**Soluble proteome of mouse Neuro-2a cells after 8 h of 2.5 µM MG132 versus DMSO**

MG132 is a peptide aldehyde that blocks the proteasome, the main machinery that degrades ubiquitin-tagged proteins; at higher doses it also inhibits some other proteases. Neuro-2a mouse neuroblastoma cells were treated with 2.5 µM MG132 or with the DMSO solvent for 8 hours. The soluble fraction of the cell lysate was compared between the two treatments by SILAC mass spectrometry.

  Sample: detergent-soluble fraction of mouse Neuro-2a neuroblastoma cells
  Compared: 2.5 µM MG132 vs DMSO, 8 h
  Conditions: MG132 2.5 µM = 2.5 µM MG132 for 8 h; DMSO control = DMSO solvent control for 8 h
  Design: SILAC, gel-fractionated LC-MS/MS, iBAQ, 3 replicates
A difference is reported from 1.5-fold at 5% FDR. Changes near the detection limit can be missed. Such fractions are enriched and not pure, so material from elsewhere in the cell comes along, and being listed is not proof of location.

Of 946 proteins compared, 1 was higher and none lower in “MG132 2.5 µM” than in “DMSO control”.

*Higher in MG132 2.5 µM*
  Polyubiquitin-C (Ubc/Ubb/Rps27a/…) [3.3x, 3/3 agree]

Polyubiquitin rises, the expected sign of ubiquitinated proteins accumulating when the proteasome cannot degrade them. Ubiquitin is made from several genes, including fusions with ribosomal proteins, and their shared peptides cannot be told apart.